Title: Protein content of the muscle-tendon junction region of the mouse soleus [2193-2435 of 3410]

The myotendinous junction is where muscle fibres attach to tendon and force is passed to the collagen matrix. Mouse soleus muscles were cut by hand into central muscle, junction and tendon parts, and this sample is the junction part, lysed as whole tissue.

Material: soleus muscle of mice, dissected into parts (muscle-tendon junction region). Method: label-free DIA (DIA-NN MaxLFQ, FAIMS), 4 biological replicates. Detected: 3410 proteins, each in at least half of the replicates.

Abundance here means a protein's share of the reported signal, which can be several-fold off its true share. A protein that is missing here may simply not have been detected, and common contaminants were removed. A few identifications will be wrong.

symbol	accession	description	amount (ppm)	found in
Pik3r1	P26450	Phosphatidylinositol 3-kinase regulatory subunit alpha	15	4/4
Mrps10	Q80ZK0	Small ribosomal subunit protein uS10m	15	4/4
Rab8b	P61028	Ras-related protein Rab-8B	15	4/4
Rmdn3	Q3UJU9	Regulator of microtubule dynamics protein 3	15	4/4
Vwa1	Q8R2Z5	von Willebrand factor A domain-containing protein 1	15	4/4
Cpq	Q9WVJ3	Carboxypeptidase Q	15	4/4
Dnajc5	P60904	DnaJ homolog subfamily C member 5	15	4/4
Larp4b	Q6A0A2	La-related protein 4B	15	4/4
Cdkn1b	P46414	Cyclin-dependent kinase inhibitor 1B	15	4/4
Cops7b	Q8BV13	COP9 signalosome complex subunit 7b	15	4/4
Dars2	Q8BIP0	Aspartate--tRNA ligase, mitochondrial	15	4/4
Nudt7	Q99P30	Peroxisomal coenzyme A diphosphatase NUDT7	15	4/4
Mrpl19	Q9D338	Large ribosomal subunit protein bL19m	15	4/4
Lrba	Q9ESE1	Lipopolysaccharide-responsive and beige-like anchor protein	15	4/4
Hsd17b11	Q9EQ06	Estradiol 17-beta-dehydrogenase 11	15	4/4
Emilin2	Q8K482	EMILIN-2	15	4/4
Mpp7	Q8BVD5	MAGUK p55 subfamily member 7	15	4/4
Pptc7	Q6NVE9	Protein phosphatase PTC7 homolog	15	4/4
Uqcr10	Q8R1I1	Cytochrome b-c1 complex subunit 9	15	4/4
Camsap1	A2AHC3	Calmodulin-regulated spectrin-associated protein 1	15	4/4
Nefh	P19246	Neurofilament heavy polypeptide	15	3/4
Ccdc43	Q9CR29	Coiled-coil domain-containing protein 43	15	4/4
Ubqln1	Q8R317	Ubiquilin-1	15	4/4
Lgalsl	Q8VED9	Galectin-related protein	15	4/4
Ace	P09470	Angiotensin-converting enzyme	15	3/4
Fkbp10	Q61576	Peptidyl-prolyl cis-trans isomerase FKBP10	15	4/4
Ppp6r3	Q922D4	Serine/threonine-protein phosphatase 6 regulatory subunit 3	15	4/4
Tns2	Q8CGB6	Tensin-2	15	4/4
Thbs3	Q05895	Thrombospondin-3	15	4/4
Q8R3Y5	Q8R3Y5	Uncharacterized protein C19orf47 homolog	15	4/4
Dguok	Q9QX60	Deoxyguanosine kinase, mitochondrial	15	4/4
Ciao1	Q99KN2	Probable cytosolic iron-sulfur protein assembly protein CIAO1	15	4/4
Ank1	Q02357	Ankyrin-1	15	4/4
Naprt	Q8CC86	Nicotinate phosphoribosyltransferase	15	4/4
Ist1	Q9CX00	IST1 homolog	15	4/4
Rida	P52760	2-iminobutanoate/2-iminopropanoate deaminase	15	3/4
Slc25a42	Q8R0Y8	Mitochondrial coenzyme A transporter SLC25A42	15	4/4
Serpina3n	Q91WP6	Serine protease inhibitor A3N	15	4/4
Zyx	Q62523	Zyxin	15	4/4
Rpa1	Q8VEE4	Replication protein A 70 kDa DNA-binding subunit	15	4/4
Egfr	Q01279	Epidermal growth factor receptor	15	3/4
Itga5	P11688	Integrin alpha-5	15	3/4
Galm	Q8K157	Galactose mutarotase	15	4/4
Prpf8	Q99PV0	Pre-mRNA-processing-splicing factor 8	15	4/4
Gripap1	Q8VD04	GRIP1-associated protein 1	15	4/4
Slain2	Q8CI08	SLAIN motif-containing protein 2	15	4/4
Arpc5l	Q9D898	Actin-related protein 2/3 complex subunit 5-like protein	15	2/4
Vps45	P97390	Vacuolar protein sorting-associated protein 45	15	4/4
Tbc1d1	Q60949	TBC1 domain family member 1	15	4/4
Rab2a	P53994	Ras-related protein Rab-2A	15	4/4
Eif3k	Q9DBZ5	Eukaryotic translation initiation factor 3 subunit K	15	4/4
Lsm6	P62313	U6 snRNA-associated Sm-like protein LSm6	15	4/4
Znf512	Q69Z99	Zinc finger protein 512	15	4/4
Rap2b	P61226	Ras-related protein Rap-2b	15	4/4
Cbx8	Q9QXV1	Chromobox protein homolog 8	15	4/4
Arhgap17	Q3UIA2	Rho GTPase-activating protein 17	15	4/4
Trappc4	Q9ES56	Trafficking protein particle complex subunit 4	15	4/4
Bclaf1	Q8K019	Bcl-2-associated transcription factor 1	15	4/4
Ccdc22	Q9JIG7	Coiled-coil domain-containing protein 22	14	4/4
Glipr2	Q9CYL5	Golgi-associated plant pathogenesis-related protein 1	14	4/4
Dcaf7	P61963	DDB1- and CUL4-associated factor 7	14	4/4
Ubfd1	Q78JW9	Ubiquitin domain-containing protein UBFD1	14	3/4
Gabarapl2	P60521	Gamma-aminobutyric acid receptor-associated protein-like 2	14	4/4
Bcs1l	Q9CZP5	Mitochondrial chaperone BCS1	14	4/4
Pars2	Q8CFI5	Probable proline--tRNA ligase, mitochondrial	14	4/4
Fdx1	P46656	Adrenodoxin, mitochondrial	14	4/4
Gss	P51855	Glutathione synthetase	14	4/4
Srsf3	P84104	Serine/arginine-rich splicing factor 3	14	3/4
Col4a1	P02463	Collagen alpha-1(IV) chain	14	4/4
Supv3l1	Q80YD1	ATP-dependent RNA helicase SUPV3L1, mitochondrial	14	4/4
Commd2	Q8BXC6	COMM domain-containing protein 2	14	4/4
Fkbp5	Q64378	Peptidyl-prolyl cis-trans isomerase FKBP5	14	4/4
Zfand6	Q9DCH6	AN1-type zinc finger protein 6	14	3/4
Glg1	Q61543	Golgi apparatus protein 1	14	4/4
Wbp11	Q923D5	WW domain-binding protein 11	14	3/4
Rab5c	P35278	Ras-related protein Rab-5C	14	3/4
Man1a1	P45700	Mannosyl-oligosaccharide 1,2-alpha-mannosidase IA	14	4/4
Mrps6	P58064	Small ribosomal subunit protein bS6m	14	4/4
Vac14	Q80WQ2	Protein VAC14 homolog	14	4/4
Rhot1	Q8BG51	Mitochondrial Rho GTPase 1	14	4/4
Pabpn1	Q8CCS6	Polyadenylate-binding protein 2	14	4/4
Exoc6	Q8R313	Exocyst complex component 6	14	4/4
Edc4	Q3UJB9	Enhancer of mRNA-decapping protein 4	14	4/4
Sec23a	Q01405	Protein transport protein Sec23A	14	4/4
P3h2	Q8CG71	Prolyl 3-hydroxylase 2	14	3/4
Snx18	Q91ZR2	Sorting nexin-18	14	4/4
Mrps23	Q8VE22	Small ribosomal subunit protein mS23	14	4/4
Mknk1	O08605	MAP kinase-interacting serine/threonine-protein kinase 1	14	4/4
Slc25a13	Q9QXX4	Electrogenic aspartate/glutamate antiporter SLC25A13, mitochondrial	14	4/4
Fkbp7	O54998	Peptidyl-prolyl cis-trans isomerase FKBP7	14	4/4
Camk1	Q91YS8	Calcium/calmodulin-dependent protein kinase type 1	14	4/4
Tprg1l	Q9DBS2	Tumor protein p63-regulated gene 1-like protein	14	4/4
Snrpa1	P57784	U2 small nuclear ribonucleoprotein A'	14	4/4
Psmd10	Q9Z2X2	26S proteasome non-ATPase regulatory subunit 10	14	4/4
Cd300lg	Q1ERP8	CMRF35-like molecule 9	14	4/4
Ca5b	Q9QZA0	Carbonic anhydrase 5B, mitochondrial	14	4/4
Cpsf7	Q8BTV2	Cleavage and polyadenylation specificity factor subunit 7	14	3/4
Irf3	P70671	Interferon regulatory factor 3	14	4/4
Twf1	Q91YR1	Twinfilin-1	14	4/4
Rab9a	Q9R0M6	Ras-related protein Rab-9A	14	4/4
Optn	Q8K3K8	Optineurin	14	4/4
Chtop	Q9CY57	Chromatin target of PRMT1 protein	14	4/4
Ddi2	A2ADY9	Protein DDI1 homolog 2	14	3/4
Atl3	Q91YH5	Atlastin-3	14	4/4
Plod1	Q9R0E2	Procollagen-lysine,2-oxoglutarate 5-dioxygenase 1	14	4/4
Specc1l	Q2KN98	Cytospin-A	14	4/4
Cherp	Q8CGZ0	Calcium homeostasis endoplasmic reticulum protein	14	4/4
Sec23ip	Q6NZC7	SEC23-interacting protein	14	4/4
Pip4k2b	Q80XI4	Phosphatidylinositol 5-phosphate 4-kinase type-2 beta	14	4/4
Znrd2	P56873	Protein ZNRD2	14	4/4
Galnt2	Q6PB93	Polypeptide N-acetylgalactosaminyltransferase 2	14	4/4
Cert1	Q9EQG9	Ceramide transfer protein	14	4/4
Dctn3	Q9Z0Y1	Dynactin subunit 3	14	4/4
Tmlhe	Q91ZE0	Trimethyllysine dioxygenase, mitochondrial	14	4/4
Yme1l1	O88967	ATP-dependent zinc metalloprotease YME1L1	14	4/4
Gde1	Q9JL56	Glycerophosphodiester phosphodiesterase 1	13	4/4
Prpsap1	Q9D0M1	Phosphoribosyl pyrophosphate synthase-associated protein 1	13	4/4
Dennd10	Q9D8N2	DENN domain-containing protein 10	13	4/4
Nmi	O35309	N-myc-interactor	13	4/4
Smyd2	Q8R5A0	N-lysine methyltransferase SMYD2	13	4/4
Srp68	Q8BMA6	Signal recognition particle subunit SRP68	13	4/4
Eif4a2	P10630	Eukaryotic initiation factor 4A-II	13	4/4
Tango2	P54797	Transport and Golgi organization 2 homolog	13	4/4
D8Ertd738e	Q8R1F0	Leydig cell tumor 10 kDa protein homolog	13	4/4
Mup1	P11588	Major urinary protein 1	13	4/4
Nceh1	Q8BLF1	Neutral cholesterol ester hydrolase 1	13	4/4
Dcakd	Q8BHC4	Dephospho-CoA kinase domain-containing protein	13	4/4
Tmbim6	Q9D2C7	Bax inhibitor 1	13	4/4
L2hgdh	Q91YP0	L-2-hydroxyglutarate dehydrogenase, mitochondrial	13	4/4
Pdlim4	P70271	PDZ and LIM domain protein 4	13	4/4
Hspa12a	Q8K0U4	Heat shock 70 kDa protein 12A	13	4/4
Golga4	Q91VW5	Golgin subfamily A member 4	13	4/4
Mtco2	P00405	Cytochrome c oxidase subunit 2	13	4/4
Uba2	Q9Z1F9	SUMO-activating enzyme subunit 2	13	4/4
Arf3/Arf1	P61205	ADP-ribosylation factor 3	13	4/4
A1bg	Q19LI2	Alpha-1B-glycoprotein	13	2/4
Sqor	Q9R112	Sulfide:quinone oxidoreductase, mitochondrial	13	4/4
Ddx46	Q569Z5	Probable ATP-dependent RNA helicase DDX46	13	4/4
Rcc1	Q8VE37	Regulator of chromosome condensation	13	4/4
Acaca	Q5SWU9	Acetyl-CoA carboxylase 1	13	4/4
Pfkfb1	P70266	6-phosphofructo-2-kinase/fructose-2,6-bisphosphatase 1	13	4/4
Pef1	Q8BFY6	Peflin	13	4/4
Epn2	Q8CHU3	Epsin-2	13	4/4
Stx7	O70439	Syntaxin-7	13	4/4
Slc25a24	Q8BMD8	Mitochondrial adenyl nucleotide antiporter SLC25A24	13	4/4
Coasy	Q9DBL7	Bifunctional coenzyme A synthase	13	4/4
Rragc	Q99K70	Ras-related GTP-binding protein C	13	4/4
Dbi	P31786	Acyl-CoA-binding protein	13	4/4
Senp8	Q9D2Z4	Sentrin-specific protease 8	13	4/4
Clint1	Q99KN9	Clathrin interactor 1	13	4/4
Mgll	O35678	Monoglyceride lipase	13	4/4
Ass1	P16460	Argininosuccinate synthase	13	4/4
Aifm2	Q8BUE4	Ferroptosis suppressor protein 1	13	4/4
Glul	P15105	Glutamine synthetase	13	4/4
F2	P19221	Prothrombin	13	4/4
Galk2	Q68FH4	N-acetylgalactosamine kinase	13	3/4
Lmod1	Q8BVA4	Leiomodin-1	13	4/4
Ikbkg	O88522	NF-kappa-B essential modulator	13	4/4
Tmod2	Q9JKK7	Tropomodulin-2	13	4/4
Cnp	P16330	2',3'-cyclic-nucleotide 3'-phosphodiesterase	13	4/4
Clpx	Q9JHS4	ATP-dependent clpX-like chaperone, mitochondrial	13	4/4
Jup	Q02257	Junction plakoglobin	13	4/4
Pacs1	Q8K212	Phosphofurin acidic cluster sorting protein 1	13	4/4
Cth	Q8VCN5	Cystathionine gamma-lyase	13	4/4
Trappc2l	Q9JME7	Trafficking protein particle complex subunit 2-like protein	13	4/4
Col11a1	Q61245	Collagen alpha-1(XI) chain	13	4/4
Uros	P51163	Uroporphyrinogen-III synthase	13	4/4
Ehd3	Q9QXY6	EH domain-containing protein 3	13	4/4
Gsta2/Gsta1	P10648	Glutathione S-transferase A2	13	4/4
Diablo	Q9JIQ3	Diablo IAP-binding mitochondrial protein	13	4/4
Vit	Q8VHI5	Vitrin	13	4/4
Ube2g1	P62254	Ubiquitin-conjugating enzyme E2 G1	13	4/4
Tnpo2	Q99LG2	Transportin-2	13	4/4
FAM120A	Q6A0A9	Constitutive coactivator of PPAR-gamma-like protein 1	13	4/4
Itih2	Q61703	Inter-alpha-trypsin inhibitor heavy chain H2	13	4/4
Tbc1d4	Q8BYJ6	TBC1 domain family member 4	13	4/4
Htra2	Q9JIY5	Serine protease HTRA2, mitochondrial	13	4/4
G6pdx	Q00612	Glucose-6-phosphate 1-dehydrogenase X	13	4/4
Rps29	P62274	Small ribosomal subunit protein uS14	13	4/4
Trmu	Q9DAT5	Mitochondrial tRNA-specific 2-thiouridylase 1	13	3/4
Pals2	Q9JLB0	Protein PALS2	13	4/4
Gfpt2	Q9Z2Z9	Glutamine--fructose-6-phosphate aminotransferase [isomerizing] 2	13	3/4
Mfn1	Q811U4	Mitofusin-1	13	4/4
Tgoln1	Q62313	Trans-Golgi network integral membrane protein 1	13	4/4
Tex2	Q6ZPJ0	Testis-expressed protein 2	13	4/4
Lemd2	Q6DVA0	LEM domain-containing protein 2	13	4/4
Lama5	Q61001	Laminin subunit alpha-5	13	4/4
Guf1	Q8C3X4	Translation factor Guf1, mitochondrial	13	3/4
Cfh	P06909	Complement factor H	13	4/4
Mta2	Q9R190	Metastasis-associated protein MTA2	13	4/4
Camk2a	P11798	Calcium/calmodulin-dependent protein kinase type II subunit alpha	13	4/4
Gpld1	O70362	Phosphatidylinositol-glycan-specific phospholipase D	13	3/4
Fntb	Q8K2I1	Protein farnesyltransferase subunit beta	13	4/4
Mbl1	P39039	Mannose-binding protein A	13	4/4
Patl1	Q3TC46	Protein PAT1 homolog 1	12	3/4
Thbs2	Q03350	Thrombospondin-2	12	4/4
Thy1	P01831	Thy-1 membrane glycoprotein	12	3/4
Emb	P21995	Embigin	12	4/4
Tmx1	Q8VBT0	Thioredoxin-related transmembrane protein 1	12	4/4
Dnajb12	Q9QYI4	DnaJ homolog subfamily B member 12	12	4/4
Smg9	Q9DB90	Nonsense-mediated mRNA decay factor SMG9	12	3/4
Vps29	Q9QZ88	Vacuolar protein sorting-associated protein 29	12	3/4
Znf185	Q62394	Zinc finger protein 185	12	3/4
Fn3krp	Q8K274	Ketosamine-3-kinase	12	3/4
Nudt9	Q8BVU5	ADP-ribose pyrophosphatase, mitochondrial	12	4/4
Acox1	Q9R0H0	Peroxisomal acyl-coenzyme A oxidase 1	12	4/4
Map2	P20357	Microtubule-associated protein 2	12	4/4
Preb	Q9WUQ2	Guanine nucleotide-exchange factor SEC12	12	4/4
Rab3gap2	Q8BMG7	Rab3 GTPase-activating protein non-catalytic subunit	12	4/4
Cyth1	Q9QX11	Cytohesin-1	12	4/4
Ecsit	Q9QZH6	Evolutionarily conserved signaling intermediate in Toll pathway, mitochondrial	12	2/4
Atp2b4	Q6Q477	Plasma membrane calcium-transporting ATPase 4	12	3/4
Nek7	Q9ES74	Serine/threonine-protein kinase Nek7	12	4/4
Vps37a	Q8CHS8	Vacuolar protein sorting-associated protein 37A	12	4/4
Cpn2	Q9DBB9	Carboxypeptidase N subunit 2	12	3/4
Bdh2	Q8JZV9	Dehydrogenase/reductase SDR family member 6	12	3/4
Naga	Q9QWR8	Alpha-N-acetylgalactosaminidase	12	4/4
Ash2l	Q91X20	Set1/Ash2 histone methyltransferase complex subunit ASH2	12	3/4
Rpa2	Q62193	Replication protein A 32 kDa subunit	12	3/4
Usp24	B1AY13	Ubiquitin carboxyl-terminal hydrolase 24	12	4/4
S100a11	P50543	Protein S100-A11	12	4/4
Itgam	P05555	Integrin alpha-M	12	4/4
Wbp2	P97765	WW domain-binding protein 2	12	4/4
Gnpat	P98192	Dihydroxyacetone phosphate acyltransferase	12	4/4
Clcc1	Q99LI2	Chloride channel CLIC-like protein 1	12	3/4
Kifbp	Q6ZPU9	KIF-binding protein	12	4/4
Crot	Q9DC50	Peroxisomal carnitine O-octanoyltransferase	12	4/4
Hddc3	Q9D114	Guanosine-3',5'-bis(diphosphate) 3'-pyrophosphohydrolase MESH1	12	3/4
Bax	Q07813	Apoptosis regulator BAX	12	4/4
Plxdc2	Q9DC11	Plexin domain-containing protein 2	12	4/4
Ctsb	P10605	Cathepsin B	12	4/4
Enoph1	Q8BGB7	Enolase-phosphatase E1	12	4/4
Mtrfr	Q80VP5	Mitochondrial translation release factor in rescue	12	4/4
Itsn2	Q9Z0R6	Intersectin-2	12	4/4
Cobll1	Q3UMF0	Cordon-bleu protein-like 1	12	4/4
Rhog	P84096	Rho-related GTP-binding protein RhoG	12	4/4
Mtco1	P00397	Cytochrome c oxidase subunit 1	12	3/4
Cd2ap	Q9JLQ0	CD2-associated protein	12	4/4
Stau2	Q8CJ67	Double-stranded RNA-binding protein Staufen homolog 2	12	4/4
Nudt12	Q9DCN1	NAD-capped RNA hydrolase NUDT12	12	4/4
Myo1e	E9Q634	Unconventional myosin-Ie	12	3/4
Asah1	Q9WV54	Acid ceramidase	12	4/4
Map1lc3b	Q9CQV6	Microtubule-associated protein 1 light chain 3 beta	12	3/4